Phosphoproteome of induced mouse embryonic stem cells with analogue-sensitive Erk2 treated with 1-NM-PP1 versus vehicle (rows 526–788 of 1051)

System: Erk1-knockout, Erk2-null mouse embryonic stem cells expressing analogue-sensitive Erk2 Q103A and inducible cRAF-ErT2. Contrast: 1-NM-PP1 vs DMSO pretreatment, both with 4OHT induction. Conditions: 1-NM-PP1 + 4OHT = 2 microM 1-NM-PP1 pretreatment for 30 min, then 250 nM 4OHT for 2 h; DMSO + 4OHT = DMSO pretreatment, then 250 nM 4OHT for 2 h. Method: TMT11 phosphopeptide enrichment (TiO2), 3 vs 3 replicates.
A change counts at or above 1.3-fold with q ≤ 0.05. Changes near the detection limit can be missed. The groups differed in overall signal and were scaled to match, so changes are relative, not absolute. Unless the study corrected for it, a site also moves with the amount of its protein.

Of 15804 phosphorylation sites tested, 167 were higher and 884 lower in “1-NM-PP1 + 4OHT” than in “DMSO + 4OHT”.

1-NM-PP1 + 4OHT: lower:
Lmtk2 S781 (Serine/threonine-protein kinase LMTK2) [Q3TYD6]: 2.1x; Prrc2c S882 (Protein PRRC2C) [Q3TLH4]: 2.1x; Zfc3h1 S356 (Zinc finger, C3H1-type containing) [B2RT41]: 2.1x; Smarcad1 S79 (SWI/SNF-related matrix-associated actin-dependent regulator of chromatin subfamily A containing DEAD/H box 1) [Q04692]: 2.1x; Eif4b T500 (Eukaryotic translation initiation factor 4B) [Q8BGD9]: 2.1x; EPB41L1 S546 (Band 4.1-like protein 1) [Q9H4G0]: 2.1x; Palld S901 (Palladin) [Q9ET54]: 2.1x; Wdr47 S312 (WD repeat-containing protein 47) [Q8CGF6]: 2.1x; Zc3hc1 T351 (Zinc finger C3HC-type protein 1) [Q80YV2]: 2.1x; Flii S436 (Protein flightless-1 homolog) [Q9JJ28]: 2.1x; Cmtr1 S28 (Cap-specific mRNA (nucleoside-2'-O-)-methyltransferase 1) [Q9DBC3]: 2.1x.
YTHDF2 S4 (YTH domain-containing family protein 2) [Q9Y5A9]: 2.1x; Map4 S381 (Microtubule-associated protein 4) [P27546]: 2.1x; Dnmt1 S140 (DNA (cytosine-5)-methyltransferase 1) [P13864]: 2.1x; Tcf3 S377 (Transcription factor E2-alpha) [P15806]: 2.1x; Bod1l S632 (Biorientation of chromosomes in cell division protein 1-like 1) [E9Q6J5]: 2.1x; Dlgap3 S712 (Disks large-associated protein 3) [Q6PFD5]: 2.1x; Anapc1 S688 (Anaphase-promoting complex subunit 1) [P53995]: 2.1x; L3mbtl3 T609 (Lethal(3)malignant brain tumor-like protein 3) [Q8BLB7]: 2.1x; Rbm15 S124 (RNA-binding protein 15) [Q0VBL3]: 2.1x; Ank3 S1883 (Ankyrin-3) [G5E8K5]: 2.1x; Kmt2a S1233 (Histone-lysine N-methyltransferase 2A) [P55200]: 2.1x.
Rsrc2 S45 (Arginine/serine-rich coiled-coil protein 2) [A2RTL5]: 2.1x; Tubgcp3 T214 (Gamma-tubulin complex component 3) [P58854]: 2.1x; LRCH3 S352 (DISP complex protein LRCH3) [Q96II8]: 2.1x; Gpn1 S314 (GPN-loop GTPase 1) [Q8VCE2]: 2.1x; Usp15 T226 (Ubiquitin carboxyl-terminal hydrolase 15) [Q8R5H1]: 2.1x; YTHDF2 S5 (YTH domain-containing family protein 2) [Q9Y5A9]: 2.1x; Evl T341 (Ena/VASP-like protein) [P70429]: 2.1x; IQGAP2 S16 (Ras GTPase-activating-like protein IQGAP2) [Q13576]: 2.1x; PFKFB2 S483 and/or S493 (6-phosphofructo-2-kinase/fructose-2,6-bisphosphatase 2) [O60825]: 2.1x; Dmtn S152 (Dematin) [Q9WV69]: 2.1x; Dync1i2 T154 (Cytoplasmic dynein 1 intermediate chain 2) [O88487]: 2.1x.
Prkd3/Prkd1 S395 (Serine/threonine-protein kinase D3) [Q8K1Y2]: 2.1x; Brca1 S502 (Breast cancer type 1 susceptibility protein homolog) [P48754]: 2.1x; Atf2 T98 (Cyclic AMP-dependent transcription factor ATF-2) [P16951]: 2.1x; Nup35 T48 (Nucleoporin NUP35) [Q8R4R6]: 2.1x; Gigyf1 S235 (GRB10-interacting GYF protein 1) [Q99MR1]: 2.1x; Chd8 S2040 (Chromodomain-helicase-DNA-binding protein 8) [Q09XV5]: 2.1x; Sh3bgrl2 S103 (SH3 domain-binding glutamic acid-rich-like protein 2) [Q8BG73]: 2.1x; Usp10 S364 (Ubiquitin carboxyl-terminal hydrolase 10) [P52479]: 2.1x; Sqstm1 T269 (Sequestosome-1) [Q64337]: 2.1x; Pitrm1 S964 (Presequence protease, mitochondrial) [Q8K411]: 2.1x; Senp1 S157 (Sentrin-specific protease 1) [P59110]: 2.1x.
Zzef1 T1477 (Zinc finger ZZ-type and EF-hand domain-containing protein 1) [Q5SSH7]: 2.1x; Cep131 S114 (Centrosomal protein of 131 kDa) [Q62036]: 2.1x; Rab3ip S218 (Rab-3A-interacting protein) [Q68EF0]: 2.1x; Arhgef40 S1080 (Rho guanine nucleotide exchange factor 40) [Q3UPH7]: 2.1x; Pcif1 T135 (mRNA (2'-O-methyladenosine-N(6)-)-methyltransferase) [P59114]: 2.1x; Bcl9l S118 (B-cell CLL/lymphoma 9-like protein) [Q67FY2]: 2.1x; Myo9b S717 (Unconventional myosin-IXb) [Q9QY06]: 2.1x; Flna S968 (Filamin-A) [Q8BTM8]: 2x; Add3 S402 (Gamma-adducin) [Q9QYB5]: 2x; Nhsl3 S952 (NHS-like protein 3) [A2A7S8]: 2x; Ddx20 S569 (Probable ATP-dependent RNA helicase DDX20) [Q9JJY4]: 2x.
Chek1 S280 (Serine/threonine-protein kinase Chk1) [O35280]: 2x; Rab11fip1 S357 (Rab11 family-interacting protein 1) [Q9D620]: 2x; Cep55 S428 (Centrosomal protein of 55 kDa) [Q8BT07]: 2x; LARP1 T788 (La-related protein 1) [Q6PKG0]: 2x; Kdm3b S799 (Lysine-specific demethylase 3B) [Q6ZPY7]: 2x; Pdap1 S176 (28 kDa heat- and acid-stable phosphoprotein) [Q3UHX2]: 2x; Kdm5b T264 (Lysine-specific demethylase 5B) [Q80Y84]: 2x; Zmynd8 S429 (Zinc finger, MYND-type containing 8) [A2A484]: 2x; Ranbp3 S58 (Ran-binding protein 3) [Q9CT10]: 2x; Tjp2 S1136 (Tight junction protein 2) [Q9Z0U1]: 2x; Tti2 S21 (TELO2-interacting protein 2) [Q8BGV4]: 2x.
Lrrfip1 S302 (Leucine-rich repeat flightless-interacting protein 1) [Q3UZ39]: 2x; PSMA5 S56 (Proteasome subunit alpha type-5) [P28066]: 2x; Chaf1b T440 (Chromatin assembly factor 1 subunit B) [Q9D0N7]: 2x; Ccdc18 S1356 (Coiled-coil domain-containing protein 18) [Q640L5]: 2x; Ahctf1 S1507 (Protein ELYS) [Q8CJF7]: 2x; ATRX S84 (Transcriptional regulator ATRX) [P46100]: 2x; Ddx20 S501 (Probable ATP-dependent RNA helicase DDX20) [Q9JJY4]: 2x; Ttc14 S622 (Tetratricopeptide repeat protein 14) [Q9CSP9]: 2x; Smpd4 S574 (Sphingomyelin phosphodiesterase 4) [Q6ZPR5]: 2x; Scrib S821 (Protein scribble homolog) [Q80U72]: 2x; Cdc42bpb S1695 (Serine/threonine-protein kinase MRCK beta) [Q7TT50]: 2x.
Ythdc1 S120 (YTH domain-containing protein 1) [E9Q5K9]: 2x; Rlim S78 (E3 ubiquitin-protein ligase RLIM) [Q9WTV7]: 2x; Tom1 S464 (Target of Myb1 membrane trafficking protein) [O88746]: 2x; LARP1 T785 (La-related protein 1) [Q6PKG0]: 2x; Mta1 T382 (Metastasis-associated protein MTA1) [Q8K4B0]: 2x; Sugp1 S409 (SURP and G-patch domain-containing protein 1) [Q8CH02]: 2x; Carmil1 S1295 (F-actin-uncapping protein LRRC16A) [Q6EDY6]: 2x; Zswim8 S48 (Zinc finger SWIM domain-containing protein 8) [Q3UHH1]: 2x; Baz1b S374 (Tyrosine-protein kinase BAZ1B) [Q9Z277]: 2x; Cep170/Plin5 S1150 (Centrosomal protein of 170 kDa) [Q6A065]: 2x; RPS6 S246 (Small ribosomal subunit protein eS6) [P62753]: 2x.
Spen S1293 (Msx2-interacting protein) [Q62504]: 2x; Cmtr1 S30 (Cap-specific mRNA (nucleoside-2'-O-)-methyltransferase 1) [Q9DBC3]: 2x; Kif3b S681 (Kinesin-like protein KIF3B) [Q61771]: 2x; Mcf2 S667 [A2AEU1]: 2x; Jmy S58 (Junction-mediating and -regulatory protein) [Q9QXM1]: 2x; Raf1 S289 (RAF proto-oncogene serine/threonine-protein kinase) [Q99N57]: 2x; Ppp1r12c S411 (Protein phosphatase 1 regulatory subunit 12C) [Q3UMT1]: 2x; Kdm5b T263 (Lysine-specific demethylase 5B) [Q80Y84]: 2x; Trmt44 S76 (Probable tRNA (uracil-O(2)-)-methyltransferase) [Q9D2Q2]: 2x; Fbxo30 S383 (F-box only protein 30) [Q8BJL1]: 2x; Raf1 S29 (RAF proto-oncogene serine/threonine-protein kinase) [Q99N57]: 2x.
Txlng S79 (Gamma-taxilin) [Q8BHN1]: 2x; Zbtb21 S352 (Zinc finger and BTB domain containing 21) [E9Q444]: 2x; RPL34 S12 (Large ribosomal subunit protein eL34) [P49207]: 2x; Armcx2 S104 (Armadillo repeat-containing X-linked protein 2) [Q6A058]: 2x; Thrap3 S253 (Thyroid hormone receptor-associated protein 3) [Q569Z6]: 2x; Pik3c2a S1553 (Phosphatidylinositol 4-phosphate 3-kinase C2 domain-containing subunit alpha) [Q61194]: 2x; Flna T1750 (Filamin-A) [Q8BTM8]: 2x; Tbc1d15 S662 (TBC1 domain family member 15) [Q9CXF4]: 2x; Raf1 S301 (RAF proto-oncogene serine/threonine-protein kinase) [Q99N57]: 2x; Zbtb11 S508 (Zinc finger and BTB domain-containing protein 11) [G5E8B9]: 1.9x; Utrn S1405 (Utrophin) [E9Q6R7]: 1.9x.
Sqstm1 T272 (Sequestosome-1) [Q64337]: 1.9x; Nup214 S637 (Nuclear pore complex protein Nup214) [Q80U93]: 1.9x; Tbc1d10b S673 (TBC1 domain family member 10B) [Q8BHL3]: 1.9x; Ubr5 S1543 (E3 ubiquitin-protein ligase UBR5) [Q80TP3]: 1.9x; Garre1 S945 (Granule associated Rac and RHOG effector 1) [Q8C5X1]: 1.9x; Zc3hc1 S68 (Zinc finger C3HC-type protein 1) [Q80YV2]: 1.9x; Dnajc6 T590 (Auxilin) [Q80TZ3]: 1.9x; Cul4b S200 (Cullin-4B) [A2A432]: 1.9x; Zc3h14 T481 (Zinc finger CCCH domain-containing protein 14) [Q8BJ05]: 1.9x; Smarca1 T106 (SWI/SNF-related matrix-associated actin-dependent regulator of chromatin subfamily A member 1) [Q6PGB8]: 1.9x; Arid2 S1385 (AT-rich interactive domain-containing protein 2) [E9Q7E2]: 1.9x.
FBXO42 S373 (F-box only protein 42) [Q6P3S6]: 1.9x; Oxsr1 S359 (Serine/threonine-protein kinase OSR1) [Q6P9R2]: 1.9x; Rif1 S1565 (Telomere-associated protein RIF1) [Q6PR54]: 1.9x; Rangap1 T411 (Ran GTPase-activating protein 1) [P46061]: 1.9x; Nrk S847 (Nik-related protein kinase) [Q9R0G8]: 1.9x; Svil S1181 (Supervillin) [Q8K4L3]: 1.9x; Gsk3b S9 (Glycogen synthase kinase-3 beta) [Q9WV60]: 1.9x; Nup214 S660 (Nuclear pore complex protein Nup214) [Q80U93]: 1.9x; Slf2 S318 (SMC5-SMC6 complex localization factor protein 2) [Q6P9P0]: 1.9x; PPP2R5E S32 (Serine/threonine-protein phosphatase 2A 56 kDa regulatory subunit epsilon isoform) [Q16537]: 1.9x; Cabin1 T2118 (Calcineurin-binding protein cabin-1) [G3X8Q1]: 1.9x.
Pom121 S349 (Nuclear envelope pore membrane protein POM 121) [Q8K3Z9]: 1.9x; Map1a T2182 (Microtubule-associated protein 1A) [Q9QYR6]: 1.9x; Luzp1 S261 (Leucine zipper protein 1) [Q8R4U7]: 1.9x; Tjp2 S1133 (Tight junction protein 2) [Q9Z0U1]: 1.9x; Twf1 S143 (Twinfilin-1) [Q91YR1]: 1.9x; Gatad2b S339 (Transcriptional repressor p66-beta) [Q8VHR5]: 1.9x; Tmem245 S327 (Transmembrane protein 245) [B1AZA5]: 1.9x; Bbx S242 (HMG box transcription factor BBX) [Q8VBW5]: 1.9x; Mycbp2 S2707 (E3 ubiquitin-protein ligase MYCBP2) [Q7TPH6]: 1.9x; Larp4b S628 (La-related protein 4B) [Q6A0A2]: 1.9x; Rbm10 S530 (RNA-binding protein 10) [Q99KG3]: 1.9x.
Epha2 S898 (Ephrin type-A receptor 2) [Q03145]: 1.9x; Gab1 S652 (GRB2-associated-binding protein 1) [Q9QYY0]: 1.9x; FBXO42 S365 (F-box only protein 42) [Q6P3S6]: 1.9x; Ripk2 S178 (Receptor-interacting serine/threonine-protein kinase 2) [P58801]: 1.9x; Cenpa S22 (Histone H3-like centromeric protein A) [O35216]: 1.9x; Gtse1 S434 (G2 and S phase-expressed protein 1) [Q8R080]: 1.9x; Srgap2 S1053 (SLIT-ROBO Rho GTPase-activating protein 2) [Q91Z67]: 1.9x; JUN S63 (Transcription factor Jun) [P05412]: 1.9x; Nol8 S716 (Nucleolar protein 8) [Q3UHX0]: 1.9x; Cdca2 S206 (Cell division cycle-associated protein 2) [Q14B71]: 1.9x; Ahnak S5563 (AHNAK nucleoprotein) [E9Q616]: 1.9x.
Akap10 S278 (A-kinase anchor protein 10, mitochondrial) [O88845]: 1.9x; Svil S419 (Supervillin) [Q8K4L3]: 1.9x; Ahnak S4890 (AHNAK nucleoprotein) [E9Q616]: 1.9x; Tns3 S769 (Tensin-3) [Q5SSZ5]: 1.9x; Ahnak S211 (AHNAK nucleoprotein) [E9Q616]: 1.9x; RNF216 S719 (E3 ubiquitin-protein ligase RNF216) [Q9NWF9]: 1.9x; Ddi2 S127 (Protein DDI1 homolog 2) [A2ADY9]: 1.9x; Sall3 S646 (Sal-like protein 3) [Q62255]: 1.9x; Ppp1r12a S507 (Protein phosphatase 1 regulatory subunit 12A) [Q9DBR7]: 1.9x; Zc3h3 S380 (Zinc finger CCCH domain-containing protein 3) [Q8CHP0]: 1.9x; PCBP1 S173 (Poly(rC)-binding protein 1) [Q15365]: 1.8x.
Nav2 S1173 [E9Q842]: 1.8x; Psmf1 S189 (Proteasome inhibitor PI31 subunit) [Q8BHL8]: 1.8x; Api5 S469 (Apoptosis inhibitor 5) [O35841]: 1.8x; Dync1li1 S516 (Cytoplasmic dynein 1 light intermediate chain 1) [Q8R1Q8]: 1.8x; Knl1 S398 (Outer kinetochore KNL1 complex subunit KNL1) [Q66JQ7]: 1.8x; Kmt2a S2197 (Histone-lysine N-methyltransferase 2A) [P55200]: 1.8x; Gpsm1 S490 (G-protein-signaling modulator 1) [Q6IR34]: 1.8x; Golga5 S150 (Golgin subfamily A member 5) [Q9QYE6]: 1.8x; Cobl S235 (Protein cordon-bleu) [Q5NBX1]: 1.8x; Mex3a S462 (Mex3 RNA binding family member A) [G3UYU0]: 1.8x; Marcks S138 (Myristoylated alanine-rich C-kinase substrate) [P26645]: 1.8x.
Tpr T2184 (Nucleoprotein TPR) [F6ZDS4]: 1.8x; Rfc1 Y167 (Replication factor C subunit 1) [P35601]: 1.8x; Peak1 S569 (Inactive tyrosine-protein kinase PEAK1) [Q69Z38]: 1.8x; Ep300 S12 (Histone acetyltransferase p300) [B2RWS6]: 1.8x; Hps5 S662 (BLOC-2 complex member HPS5) [P59438]: 1.8x; Hectd1 S1395 (E3 ubiquitin-protein ligase HECTD1) [Q69ZR2]: 1.8x; Rhbdf2 S83 (Inactive rhomboid protein 2) [Q80WQ6]: 1.8x; Numa1 S1974 (Nuclear mitotic apparatus protein 1) [E9Q7G0]: 1.8x; Cep55 S426 (Centrosomal protein of 55 kDa) [Q8BT07]: 1.8x; Map1b S1391 (Microtubule-associated protein 1B) [P14873]: 1.8x; Znf148 S412 (Zinc finger protein 148) [Q61624]: 1.8x.
Znf638 S1569 (Zinc finger protein 638) [Q61464]: 1.8x; Kat6b S356 (Histone acetyltransferase KAT6B) [Q8BRB7]: 1.8x; Irf2bp2 S438 (Interferon regulatory factor 2-binding protein 2) [E9Q1P8]: 1.8x; Msh6 S77 (DNA mismatch repair protein Msh6) [P54276]: 1.8x; Hectd1 S1392 (E3 ubiquitin-protein ligase HECTD1) [Q69ZR2]: 1.8x; Prkar1a S77 (cAMP-dependent protein kinase type I-alpha regulatory subunit) [Q9DBC7]: 1.8x; Tex2 S269 (Testis-expressed protein 2) [Q6ZPJ0]: 1.8x; RNF2 S41 (E3 ubiquitin-protein ligase RING2) [Q99496]: 1.8x; Raph1 S611 (Ras association (RalGDS/AF-6) and pleckstrin homology domains 1) [F2Z3U3]: 1.8x; Ahctf1 S1214 (Protein ELYS) [Q8CJF7]: 1.8x; Akap13 S583 (A-kinase anchor protein 13) [E9Q394]: 1.8x.
Srgap2 S206 (SLIT-ROBO Rho GTPase-activating protein 2) [Q91Z67]: 1.8x; CLASP2 S1029 (CLIP-associating protein 2) [O75122]: 1.8x; Diaph1 S22 (Protein diaphanous homolog 1) [O08808]: 1.8x; Slx9 S192 (Ribosome biogenesis protein SLX9 homolog) [P58468]: 1.8x; Map1b S1793 (Microtubule-associated protein 1B) [P14873]: 1.8x; Pcm1 S1332 (Pericentriolar material 1 protein) [Q9R0L6]: 1.8x; Arhgap35 S1176 (Rho GTPase-activating protein 35) [Q91YM2]: 1.8x; FLNC S2236 (Filamin-C) [Q14315]: 1.8x; CSRP1 S192 (Cysteine and glycine-rich protein 1) [P21291]: 1.8x; Pdlim1 S144 (PDZ and LIM domain protein 1) [O70400]: 1.8x; Pcf11 S777 (Pre-mRNA cleavage complex 2 protein Pcf11) [G3X9Z4]: 1.8x.
Mtf1 S5 (Metal regulatory transcription factor 1) [Q07243]: 1.8x; Bltp1 S3653 (Bridge-like lipid transfer protein family member 1) [A2AAE1]: 1.8x; Kif1b T1650 (Kinesin-like protein KIF1B) [Q60575]: 1.8x; Gigyf2 S26 (GRB10-interacting GYF protein 2) [Q6Y7W8]: 1.8x; Nudc T99 (Nuclear migration protein nudC) [O35685]: 1.8x; Tnrc6c S568 (Trinucleotide repeat-containing gene 6C protein) [Q3UHC0]: 1.8x; Rab11fip5 S640 (Rab11 family-interacting protein 5) [Q8R361]: 1.8x; Hcfc1 S6 (Host cell factor 1) [Q61191]: 1.8x; Cep135 T1134 (Centrosomal protein of 135 kDa) [Q6P5D4]: 1.8x; Klc3 S506 (Kinesin light chain 3) [Q91W40]: 1.8x; FBXO42 S376 (F-box only protein 42) [Q6P3S6]: 1.8x.
Talpid3 S333 (Protein TALPID3) [E9PV87]: 1.8x; Pkp4 S509 (Plakophilin-4) [Q68FH0]: 1.8x; Rasgrp2 S556 (RAS guanyl-releasing protein 2) [Q9QUG9]: 1.8x; Rasgrp2 S565 (RAS guanyl-releasing protein 2) [Q9QUG9]: 1.8x; Tgfbrap1 S853 (Transforming growth factor-beta receptor-associated protein 1) [Q3UR70]: 1.8x; Zmym2 S837 (Zinc finger MYM-type protein 2) [Q9CU65]: 1.8x; Nup35 S22 (Nucleoporin NUP35) [Q8R4R6]: 1.7x; Pnkp T122 (Bifunctional polynucleotide phosphatase/kinase) [Q9JLV6]: 1.7x; Ufl1 S789 (E3 UFM1-protein ligase 1) [Q8CCJ3]: 1.7x; Sec31a S801 (Protein transport protein Sec31A) [Q3UPL0]: 1.7x; Dock6 S1223 (Dedicator of cytokinesis protein 6) [Q8VDR9]: 1.7x.
Sos1 S1152 (Son of sevenless homolog 1) [Q62245]: 1.7x; Rpgr S518 (X-linked retinitis pigmentosa GTPase regulator) [Q9R0X5]: 1.7x; Limk2 S293 (LIM domain kinase 2) [O54785]: 1.7x; Fam169a S512 (Soluble lamin-associated protein of 75 kDa) [Q5XG69]: 1.7x; Chd8 T2039 (Chromodomain-helicase-DNA-binding protein 8) [Q09XV5]: 1.7x; Map4k1 S419 (Mitogen-activated protein kinase kinase kinase kinase 1) [P70218]: 1.7x; Dab2ip S995 (Disabled homolog 2-interacting protein) [Q3UHC7]: 1.7x; RPS3 T242 (Small ribosomal subunit protein uS3) [P23396]: 1.7x; Map1b T1784 (Microtubule-associated protein 1B) [P14873]: 1.7x; Pkn2 S582 (Serine/threonine-protein kinase N2) [Q8BWW9]: 1.7x; Ubxn2b S56 (UBX domain-containing protein 2B) [Q0KL01]: 1.7x.
Map7d1 T455 (MAP7 domain-containing protein 1) [A2AJI0]: 1.7x; Ahnak S136 (AHNAK nucleoprotein) [E9Q616]: 1.7x; Map4k1 S403 (Mitogen-activated protein kinase kinase kinase kinase 1) [P70218]: 1.7x; Uba1 T800 (Ubiquitin-like modifier-activating enzyme 1) [Q02053]: 1.7x; Ctps1 S587 (CTP synthase 1) [P70698]: 1.7x; Nap1l1 T62 (Nucleosome assembly protein 1-like 1) [P28656]: 1.7x; Tlk2 S150 (Serine/threonine-protein kinase tousled-like 2) [O55047]: 1.7x; Foxp4 S546 (Forkhead box protein P4) [Q9DBY0]: 1.7x; Slc12a6 S1032 (Solute carrier family 12 member 6) [Q924N4]: 1.7x; Tnip1 S279 (TNFAIP3-interacting protein 1) [Q9WUU8]: 1.7x; Eme1 S7 (Structure-specific endonuclease subunit EME1) [Q8BJW7]: 1.7x.
Dcaf10 S356 (DDB1- and CUL4-associated factor 10) [A2AKB9]: 1.7x; Carmil1 S1289 (F-actin-uncapping protein LRRC16A) [Q6EDY6]: 1.7x; Phc1 S619 (Polyhomeotic-like protein 1) [Q64028]: 1.7x; Prrc2c S904 (Protein PRRC2C) [Q3TLH4]: 1.7x; Mical3 S1171 and/or S1179 ([F-actin]-monooxygenase MICAL3) [Q8CJ19]: 1.7x; EMSY S1130 (BRCA2-interacting transcriptional repressor EMSY) [Q7Z589]: 1.7x; Capn15 S345 and/or S348 (Calpain-15) [Q9JLG8]: 1.7x; Mtdh T96 (Protein LYRIC) [Q80WJ7]: 1.7x; Nup98 T1069 (Nuclear pore complex protein Nup98-Nup96) [Q6PFD9]: 1.7x; Fkbpl S38 (FK506-binding protein-like) [O35450]: 1.7x.